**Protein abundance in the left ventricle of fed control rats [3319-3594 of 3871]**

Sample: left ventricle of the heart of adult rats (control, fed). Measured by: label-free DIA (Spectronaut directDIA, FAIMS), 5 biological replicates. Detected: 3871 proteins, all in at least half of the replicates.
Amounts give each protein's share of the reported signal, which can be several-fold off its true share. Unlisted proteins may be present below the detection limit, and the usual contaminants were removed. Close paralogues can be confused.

rank	gene	accession	description	share (ppm)
3319	Atg16l1	A0A0G2K9U6	Autophagy-related protein 16-1	2.6
3320	Ube3c	D3ZHB7	Ubiquitin-protein ligase E3C	2.6
3321	Rrad	P55043	GTP-binding protein RAD	2.6
3322	Brk1	D3ZUP5	Protein BRICK1	2.6
3323	Mtpap	D3ZPN5	Mitochondrial poly(A) polymerase	2.6
3324	Egln1	P59722	Egl nine homolog 1	2.6
3325	Tap1	P36370	Antigen peptide transporter 1	2.6
3326	Sema3c	F7FHT4	Semaphorin-3C	2.6
3327	Sod3	Q08420	Extracellular superoxide dismutase [Cu-Zn]	2.6
3328	Sugp2	D3ZJH2	SURP and G patch domain containing 2	2.6
3329	Tcaim	P0DKR2	T-cell activation inhibitor, mitochondrial	2.6
3330	Ube4b	F1M8V2	Ubiquitin conjugation factor E4	2.6
3331	App	P08592	Amyloid-beta precursor protein	2.6
3332	Cstf3	F1M4W7	Cleavage stimulation factor subunit 3	2.6
3333	Tbc1d15	F7EZ89	TBC1 domain family, member 15	2.6
3334	Pex5	Q2M2R8	Peroxisomal targeting signal 1 receptor	2.6
3335	Adpgk	G3V784	ADP-dependent glucokinase	2.6
3336	Isyna1	Q6AYK3	Inositol-3-phosphate synthase 1	2.6
3337	Bnip2	A0A0G2K1P3	BCL2 interacting protein 2	2.6
3338	Slc9a1	P26431	Sodium/hydrogen exchanger 1	2.6
3339	Fam114a1l1	D4A5F0	Family with sequence similarity 114, member A1-like 1	2.6
3340	Prorp	B5DF07	Mitochondrial ribonuclease P catalytic subunit	2.6
3341	Dock7	A0A0G2K3H2	Dedicator of cytokinesis 7	2.6
3342	Trappc10	F1MAQ4	Trafficking protein particle complex subunit 10	2.6
3343	Syn2	Q63537	Synapsin-2	2.6
3344	Rdh11	Q6TUD3	NADP-retinol dehydrogenase	2.5
3345	Nudt16	G3V7P6	U8 snoRNA-decapping enzyme	2.5
3346	Npl	Q66H59	N-acetylneuraminate lyase	2.5
3347	Mtrf1	M0RDC8	Mitochondrial translation release factor 1	2.5
3348	Vars2	Q6MG21	Valine--tRNA ligase, mitochondrial	2.5
3349	Wdr26	F1LTR1	WD repeat-containing protein 26	2.5
3350	B1H264	B1H264		2.5
3351	Inpp5j	Q9JMC1	Phosphatidylinositol 4,5-bisphosphate 5-phosphatase A	2.5
3352	Pex3	Q9JJK4	Peroxisomal biogenesis factor 3	2.5
3353	Adamtsl4	Q4FZU4	ADAMTS-like protein 4	2.5
3354	Ctbp2	Q9EQH5	C-terminal-binding protein 2	2.5
3355	Kif13a	D3ZM20	Kinesin family member 13A	2.5
3356	Q642A9	Q642A9		2.5
3357	Lman2l	F7F3Z1	Lectin, mannose-binding 2-like	2.5
3358	Hmgcs2	P22791	Hydroxymethylglutaryl-CoA synthase, mitochondrial	2.5
3359	Rxrg	Q5BJR8	Retinoic acid receptor RXR-gamma	2.5
3360	Ppip5k2	F1LPI7	Inositol hexakisphosphate and diphosphoinositol-pentakisphosphate kinase	2.5
3361	Ptpn2	P35233	Tyrosine-protein phosphatase non-receptor type 2	2.5
3362	Lyrm2	B2GV91	LYR motif-containing protein 2	2.5
3363	Lonp2	Q3MIB4	Lon protease homolog 2, peroxisomal	2.5
3364	Trim3	O70277	Tripartite motif-containing protein 3	2.5
3365	Tbce	Q5FVQ9	Tubulin-specific chaperone E	2.5
3366	Nqo1	P05982	NAD(P)H dehydrogenase [quinone] 1	2.5
3367	Crmp1	Q62950	Dihydropyrimidinase-related protein 1	2.5
3368	Yrdc	Q499R4	Threonylcarbamoyl-AMP synthase	2.5
3369	C1s	Q6P6T1	Complement C1s subcomponent	2.5
3370	Optn	Q8R5M4	Optineurin	2.5
3371	Sms	Q3MIE9	Spermine synthase	2.5
3372	Stat6	Q1KQ07	Signal transducer and activator of transcription	2.5
3373	S100a6	P05964	Protein S100-A6	2.5
3374	Creld1	Q4V7F2	Protein disulfide isomerase Creld1	2.5
3375	Son	F1MAQ7	Protein SON	2.5
3376	Steap3	Q5RKL5	Metalloreductase STEAP3	2.4
3377	Kifbp	Q4G074	KIF-binding protein	2.4
3378	Vamp7	Q9JHW5	Vesicle-associated membrane protein 7	2.4
3379	Rbm17	Q6AY02	Splicing factor 45	2.4
3380	Tbc1d5	A0A0G2K712	TBC1 domain family member 5	2.4
3381	Ireb2	Q62751	Iron-responsive element-binding protein 2	2.4
3382	Prkce	P09216	Protein kinase C epsilon type	2.4
3383	Dhrs1	Q6AXY8	Dehydrogenase/reductase SDR family member 1	2.4
3384	Jph1	D3ZQ55	Junctophilin	2.4
3385	Tatdn3	M0R5U3	TatD DNase domain containing 3	2.4
3386	Golim4	Q5BJK8	Golgi integral membrane protein 4	2.4
3387	Ddx23	G3V9M1	RNA helicase	2.4
3388	Tnik	A0A0G2K490	non-specific serine/threonine protein kinase	2.4
3389	Sparcl1	P24054	SPARC-like protein 1	2.4
3390	Sun1	A0A0G2K016	Sad1 and UNC84 domain containing 1	2.4
3391	Ubtf	P25977	Nucleolar transcription factor 1	2.4
3392	Hectd3	F1LVZ9	E3 ubiquitin-protein ligase HECTD3	2.4
3393	Mief2	D3ZS35	Mitochondrial dynamics protein MID49	2.4
3394	Nectin2	Q5FVC5	Nectin cell adhesion molecule 2	2.4
3395	Gatd1	D3ZVI9	Glutamine amidotransferase-like class 1 domain-containing protein 1	2.4
3396	Smarce1	Q56A18	SWI/SNF-related matrix-associated actin-dependent regulator of chromatin subfamily E member 1	2.4
3397	Glyr1	Q5RKH0	Cytokine-like nuclear factor N-PAC	2.4
3398	Itfg1	Q8R4E1	T-cell immunomodulatory protein	2.4
3399	Dnaaf5	G3V943	Dynein, axonemal, assembly factor 5	2.3
3400	Ppgb	Q6AYS3	Carboxypeptidase	2.3
3401	Kcnj5	P48548	G protein-activated inward rectifier potassium channel 4	2.3
3402	Golga3	D3ZLD5	Golgin A3	2.3
3403	Lipa	Q64194	Lysosomal acid lipase/cholesteryl ester hydrolase	2.3
3404	Nefl	P19527	Neurofilament light polypeptide	2.3
3405	Klhl40	D4AA43	Kelch-like family member 40	2.3
3406	Stag2	A0A0G2K4D9	Cohesin subunit SA	2.3
3407	Nop58	Q9QZ86	Nucleolar protein 58	2.3
3408	Sphkap	P0C6C0	A-kinase anchor protein SPHKAP	2.3
3409	Fam20b	D3ZUZ4	FAM20B, glycosaminoglycan xylosylkinase	2.3
3410	F11r	Q9JHY1	Junctional adhesion molecule A	2.3
3411	Lrrc20	F1LUD9	Leucine rich repeat containing 20	2.3
3412	D3Z9M5	D3Z9M5		2.3
3413	Mtrex	D4AE49	Exosome RNA helicase MTR4	2.3
3414	Snx18	D3ZZ38	Sorting nexin	2.3
3415	Gimap1	Q3LF76	GTPase, IMAP family member 1	2.3
3416	Gabpa	D4ACQ9	GA binding protein transcription factor subunit alpha	2.3
3417	Nfic	O70188	Nuclear factor 1	2.3
3418	Nkiras2	D3ZCK2	NF-kappa-B inhibitor-interacting Ras-like protein 2	2.3
3419	Arhgef6	Q5XXR3	Rho guanine nucleotide exchange factor 6	2.3
3420	Relch	D3ZJ01	RAB11-binding protein RELCH	2.3
3421	Smpd2	Q9ET64	Sphingomyelin phosphodiesterase 2	2.3
3422	Mark2	O08679	Serine/threonine-protein kinase MARK2	2.3
3423	Pitpnm1	Q5U2N3	Membrane-associated phosphatidylinositol transfer protein 1	2.3
3424	Stbd1	Q5FVN1	Starch-binding domain-containing protein 1	2.3
3425	Rasal2	A0A0G2JTA7	RAS protein activator like 2	2.2
3426	Nif3l1	Q4V7D6	NIF3-like protein 1	2.2
3427	Gimap8	Q4KLG2	GTPase IMAP family member 8	2.2
3428	Lig3	A0A096MKE9	DNA ligase	2.2
3429	Eif4e2	A0A0G2K933	Cholinergic receptor nicotinic gamma subunit	2.2
3430	Uaca	D3ZGS5	Uveal autoantigen with coiled-coil domains and ankyrin repeats	2.2
3431	Myo1d	Q63357	Unconventional myosin-Id	2.2
3432	Stat2	Q5XI26	Signal transducer and activator of transcription	2.2
3433	Ncdn	O35095	Neurochondrin	2.2
3434	Tmem245	D3ZXD8	Transmembrane protein 245	2.2
3435	Lrrfip1	Q66HF9	Leucine-rich repeat flightless-interacting protein 1	2.2
3436	Slc25a44	D3ZSN7	Solute carrier family 25, member 44	2.2
3437	Vac14	Q80W92	Protein VAC14 homolog	2.2
3438	Txnip	Q5M7W1	Thioredoxin-interacting protein	2.2
3439	Pkn2	O08874	Serine/threonine-protein kinase N2	2.2
3440	Pafah2	P83006	Platelet-activating factor acetylhydrolase 2, cytoplasmic	2.2
3441	Pigt	D4A604	Phosphatidylinositol glycan anchor biosynthesis, class T	2.2
3442	Gna12	Q63210	Guanine nucleotide-binding protein subunit alpha-12	2.2
3443	Yod1	Q32Q05	Ubiquitin thioesterase OTU1	2.2
3444	Zc3hav1	Q8K3Y6	Zinc finger CCCH-type antiviral protein 1	2.2
3445	Lpgat1	F1LTX8	Lysophosphatidylglycerol acyltransferase 1	2.2
3446	Ppp1r9a	O35867	Neurabin-1	2.2
3447	Glb1	D3ZUM4	Beta-galactosidase	2.2
3448	B5DF86	B5DF86		2.1
3449	Timm17a	O35092	Mitochondrial import inner membrane translocase subunit Tim17-A	2.1
3450	Cdk16	Q63686	Cyclin-dependent kinase 16	2.1
3451	Gbp6	M0RDF8	Guanylate binding protein 6, pseudogene 1	2.1
3452	Phkg1	P13286	Phosphorylase b kinase gamma catalytic chain, skeletal muscle/heart isoform	2.1
3453	D3ZIV8	D3ZIV8		2.1
3454	Commd3	Q6P9U3	COMM domain-containing protein 3	2.1
3455	D3ZMS0	D3ZMS0		2.1
3456	Supt16h	D4A4J0	FACT complex subunit	2.1
3457	Mul1	D4A1H7	Mitochondrial ubiquitin ligase activator of NFKB 1	2.1
3458	B2RZ68	B2RZ68		2.1
3459	Pex16	A0A0G2JWT6	Peroxisomal membrane protein PEX16	2.1
3460	Prrc2a	Q6MG48	Protein PRRC2A	2.1
3461	Upf2	D3ZT03	UPF2, regulator of nonsense mediated mRNA decay	2.1
3462	Ptbp2	Q66H20	Polypyrimidine tract-binding protein 2	2.1
3463	Dnm3	Q08877	Dynamin-3	2.1
3464	Aspscr1	F1LR71	ASPSCR1 tether for SLC2A4, UBX domain containing	2.1
3465	Fcho2	D3ZYR1	F-BAR domain only protein 2	2.1
3466	Cdk5rap1	Q9JLH6	Mitochondrial tRNA methylthiotransferase CDK5RAP1	2.1
3467	Ccdc50	Q810U0	Coiled-coil domain-containing protein 50	2.1
3468	Gla	D3ZJF9	Alpha-galactosidase	2.1
3469	Vcpip1	Q8CF97	Deubiquitinating protein VCPIP1	2.1
3470	Tmod2	P70566	Tropomodulin-2	2.1
3471	Pcolce	O08628	Procollagen C-endopeptidase enhancer 1	2.1
3472	Ctdsp1	B1WC24	protein-serine/threonine phosphatase	2.1
3473	Exog	D3ZTW9	Nuclease EXOG, mitochondrial	2
3474	Mt-nd2	P11662	NADH-ubiquinone oxidoreductase chain 2	2
3475	Nudt7	D3ZV74	Nudix hydrolase 7	2
3476	Gak	P97874	Cyclin-G-associated kinase	2
3477	Lcmt1	Q6P4Z6	Leucine carboxyl methyltransferase 1	2
3478	Tbcel	Q5PQJ7	Tubulin-specific chaperone cofactor E-like protein	2
3479	Arhgef15	A0A0G2JTU0	Rho guanine nucleotide exchange factor 15	2
3480	Top3b	D4A9Z2	DNA topoisomerase	2
3481	Tax1bp1	Q66HA4	Tax1-binding protein 1 homolog	2
3482	Rars2	F7FFR1	Probable arginine--tRNA ligase, mitochondrial	2
3483	Pex1	D3ZZB2	Peroxisomal ATPase PEX1	2
3484	Tamm41	D3ZKT0	Phosphatidate cytidylyltransferase, mitochondrial	2
3485	Mrpl30	P0C2C1	Large ribosomal subunit protein uL30m	2
3486	Wdr44	Q9R037	WD repeat-containing protein 44	2
3487	Ascc1	G3V619	Activating signal cointegrator 1 complex subunit 1	2
3488	Chchd6	D4A7N1	MICOS complex subunit Mic25	2
3489	Myot	M0RCF7	Myotilin	2
3490	Dph6	Q5M9F5	Diphthine--ammonia ligase	2
3491	Mvb12b	D4A732	Multivesicular body subunit 12B	2
3492	Rbm20	E9PT37	RNA-binding protein 20	2
3493	Rptor	D3ZDU2	Regulatory associated protein of MTOR, complex 1	2
3494	Cstf2	A0A0G2K6F9	Cleavage stimulation factor subunit 2	2
3495	A0A0G2K0P0	A0A0G2K0P0		2
3496	Arap1	F1LM60	Arf-GAP with Rho-GAP domain, ANK repeat and PH domain-containing protein 1	1.9
3497	Lrch3	D4A8M4	Leucine rich repeats and calponin homology domain containing 3	1.9
3498	Timmdc1	Q6AY94	Complex I assembly factor TIMMDC1, mitochondrial	1.9
3499	Arvcf	B4F7F3	Splicing regulator ARVCF	1.9
3500	Mia2	A0A0G2K2J9	MIA SH3 domain ER export factor 2	1.9
3501	Dhrsx	B2RZ76	Polyprenol dehydrogenase	1.9
3502	Ufsp2	Q5XIB4	Ufm1-specific protease 2	1.9
3503	Rabep2	Q62835	Rab GTPase-binding effector protein 2	1.9
3504	Dpp9	M0R781	dipeptidyl-peptidase IV	1.9
3505	Luzp1	Q9ESV1	Leucine zipper protein 1	1.9
3506	Abra	Q8K4K7	Actin-binding Rho-activating protein	1.9
3507	Comp	P35444	Cartilage oligomeric matrix protein	1.9
3508	Uchl5	A0A0G2K2A5	Ubiquitin carboxyl-terminal hydrolase	1.9
3509	Mtfmt	Q5I0C5	Methionyl-tRNA formyltransferase, mitochondrial	1.9
3510	Cert1	D4ACN6	Ceramide transfer protein	1.9
3511	Cdk6	F1MA87	cyclin-dependent kinase	1.9
3512	Vps39	A0A0G2KA50	VPS39 subunit of HOPS complex	1.9
3513	Mrps33	Q0ZFS4	Small ribosomal subunit protein mS33	1.9
3514	F1M8A5	F1M8A5		1.9
3515	Arfgef1	D4A631	Brefeldin A-inhibited guanine nucleotide-exchange protein 1	1.9
3516	Strn	P70483	Striatin	1.9
3517	A0A0G2JTL6	A0A0G2JTL6		1.9
3518	Prodh	F1MAR6	Proline dehydrogenase	1.9
3519	Setd6	D3ZSK5	N-lysine methyltransferase SETD6	1.9
3520	Rbks	D3ZVU4	Ribokinase	1.9
3521	Nhlrc1	Q6IMG5	E3 ubiquitin-protein ligase NHLRC1	1.9
3522	Nemf	A0A0G2K9F2	Ribosome quality control complex subunit NEMF	1.9
3523	Ppp6r2	F1M6T6	Protein phosphatase 6, regulatory subunit 2	1.9
3524	U2surp	D3ZAI0	U2 snRNP-associated SURP domain containing	1.9
3525	Alg2	G3V6U3	Alpha-1,3/1,6-mannosyltransferase ALG2	1.9
3526	Mrs2	Q9ET09	Magnesium transporter MRS2 homolog, mitochondrial	1.8
3527	Cdc23	F1LRQ6	Cell division cycle protein 23 homolog	1.8
3528	Pdpk1	O55173	3-phosphoinositide-dependent protein kinase 1	1.8
3529	Gsta6	Q6AXY0	Glutathione S-transferase A6	1.8
3530	Sfxn1	Q63965	Sideroflexin-1	1.8
3531	Dus3l	Q3KRC5	tRNA-dihydrouridine(47) synthase [NAD(P)(+)]-like	1.8
3532	Thoc6	Q6AY87	THO complex subunit 6 homolog	1.8
3533	Zfp326	A0A0G2K9Y9	DBIRD complex subunit ZNF326	1.8
3534	A0A096MJZ2	A0A096MJZ2		1.8
3535	Trim50	Q810I1	E3 ubiquitin-protein ligase TRIM50	1.8
3536	Csnk1g1/Csnk1g2/Csnk1g3	Q62761	Casein kinase I isoform gamma-1	1.8
3537	Rasa1	P50904	Ras GTPase-activating protein 1	1.8
3538	Agps	Q9EQR2	Alkyldihydroxyacetonephosphate synthase, peroxisomal	1.8
3539	Rab31	Q6GQP4	Ras-related protein Rab-31	1.8
3540	Xrn2	D4A914	5'-3' exoribonuclease	1.8
3541	Diaph1	F1M775	Protein diaphanous homolog 1	1.8
3542	Slc27a4	G3V7V3	Arachidonate--CoA ligase	1.8
3543	Prpf4	D4A7J8	U4/U6 small nuclear ribonucleoprotein Prp4	1.8
3544	Fgf13	Q9ERW3	Fibroblast growth factor 13	1.8
3545	Clec10a	P49301	C-type lectin domain family 10 member A	1.8
3546	Ptprg	F1LP13	Receptor-type tyrosine-protein phosphatase gamma	1.8
3547	Tfb1m	Q811P6	Dimethyladenosine transferase 1, mitochondrial	1.8
3548	Iqgap2	F1LW74	IQ motif containing GTPase activating protein 2	1.8
3549	Ube2h	M0R4P9	Ubiquitin-conjugating enzyme E2 H	1.8
3550	Adh1	P06757	Alcohol dehydrogenase 1	1.8
3551	Aasdhppt	B2RYJ4	L-aminoadipate-semialdehyde dehydrogenase-phosphopantetheinyl transferase	1.8
3552	Tprkb	Q5PQR8	EKC/KEOPS complex subunit Tprkb	1.8
3553	Dnah6	F1LXT8	Dynein, axonemal, heavy chain 6	1.8
3554	Rab3ip	Q62739	Rab-3A-interacting protein	1.8
3555	Golm1	D4AEL2	Golgi membrane protein 1	1.8
3556	C2	Q6MG73	Complement C2	1.8
3557	Dip2b	A0A0G2JY22	Disco-interacting protein 2 homolog B	1.8
3558	Ptpn6	P81718	Tyrosine-protein phosphatase non-receptor type 6	1.7
3559	Zw10	Q4V8C2	Centromere/kinetochore protein zw10 homolog	1.7
3560	Usp8	D3ZN39	Ubiquitin carboxyl-terminal hydrolase 8	1.7
3561	Thbd	O35370	Thrombomodulin	1.7
3562	Polr2e	B0BNE2	DNA-directed RNA polymerases I, II, and III subunit RPABC1	1.7
3563	Mta2	B2GV01	Metastasis-associated gene family, member 2	1.7
3564	Smpd4	F1MAK9	Sphingomyelin phosphodiesterase 4	1.7
3565	Ncbp1	Q56A27	Nuclear cap-binding protein subunit 1	1.7
3566	Mios	D3Z9C0	Meiosis regulator for oocyte development	1.7
3567	D3ZKQ0	D3ZKQ0		1.7
3568	Osbpl8	A0A0G2JXN8	Oxysterol-binding protein	1.7
3569	Sbf1	M0RAP5	SET binding factor 1	1.7
3570	Sf3a2	Q6AXT8	Splicing factor 3A subunit 2	1.7
3571	Dmxl1	D4AA13	DmX-like protein 1	1.7
3572	Ganc	D4A7G5	Glucosidase, alpha; neutral C	1.7
3573	Ccar1	D4A2P1	Cell division cycle and apoptosis regulator protein 1	1.7
3574	Lrrc8a	Q4V8I7	Volume-regulated anion channel subunit LRRC8A	1.7
3575	Jak1	G3V9W2	Tyrosine-protein kinase	1.7
3576	Ube2f	Q5U203	NEDD8-conjugating enzyme UBE2F	1.7
3577	Focad	F1LU27	Focadhesin	1.7
3578	D3ZF21	D3ZF21		1.7
3579	Pdk4	O54937	[Pyruvate dehydrogenase (acetyl-transferring)] kinase isozyme 4, mitochondrial	1.7
3580	D3ZBC7	D3ZBC7		1.7
3581	Sec24a	D3ZZA8	SEC24 homolog A, COPII coat complex component	1.7
3582	Adrm1	Q9JMB5	Proteasomal ubiquitin receptor ADRM1	1.7
3583	A0A0G2K2W5	A0A0G2K2W5		1.7
3584	Syne3	D3ZD24	Spectrin repeat containing, nuclear envelope family member 3	1.7
3585	Rmc1	Q5PPI8	Regulator of MON1-CCZ1 complex	1.7
3586	Ubr2	D4A9U6	E3 ubiquitin-protein ligase	1.7
3587	Lrrc8c	Q498T9	Volume-regulated anion channel subunit LRRC8C	1.6
3588	Trip12	F1LP64	E3 ubiquitin-protein ligase TRIP12	1.6
3589	Kalrn	P97924	Kalirin	1.6
3590	Nde1	Q9ES39	Nuclear distribution protein nudE homolog 1	1.6
3591	Hgfac	Q5EBA7	Hepatocyte growth factor activator serine protease	1.6
3592	Plek	Q4KM33	Pleckstrin	1.6
3593	Trex1	Q5BK16	exodeoxyribonuclease III	1.6
3594	Agtpbp1	G3V8G1	Cytosolic carboxypeptidase 1	1.6